## Serotransferrin (TF) in Equus caballus

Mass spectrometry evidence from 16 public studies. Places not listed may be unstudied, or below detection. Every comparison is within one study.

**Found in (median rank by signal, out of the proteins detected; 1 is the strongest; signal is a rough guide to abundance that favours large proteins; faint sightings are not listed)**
- common digital extensor tendon [#11 of 3800 (1 study)]
- blood plasma [#2 of 91 (1 study)]
- dental pulp [#7 of 880 (1 study)]
- superficial digital flexor tendon [#16 of 4600 (1 study)]
- right atrium [#15 of 3900 (2 studies, 10 to 20)]
- uterine fluid [#5 of 360 (1 study)]
- deep digital flexor tendon [#20 of 3900 (1 study)]
- endometrium [#16 of 2000 (1 study)]
- left atrium [#20 of 3100 (3 studies, 11 to 360)]
- right ventricle [#27 of 4600 (1 study)]
- left ventricle [#34 of 3600 (2 studies, 28 to 40)]
- articular cartilage [#45 of 3000 (1 study)]
- seminal plasma [#21 of 550 (1 study)]
- blood serum [#12 of 110 (1 study)]
- synovial fluid [#42 of 420 (2 studies, 2 to 83)]
- peritoneal fluid [#26 of 100 (1 study)]
- conceptus [#230 of 730 (1 study)]

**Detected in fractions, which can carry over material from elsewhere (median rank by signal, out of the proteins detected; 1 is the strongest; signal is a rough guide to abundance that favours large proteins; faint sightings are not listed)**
- blood plasma, depleted of abundant proteins [#3 of 930 (1 study)]
- superficial digital flexor tendon, fascicles [#8 of 230 (1 study)]
- superficial digital flexor tendon, interfascicular matrix [#17 of 370 (1 study)]

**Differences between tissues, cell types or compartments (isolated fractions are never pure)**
- deep digital flexor tendon vs common digital extensor tendon [Equus caballus]: 1.6x lower (n=19)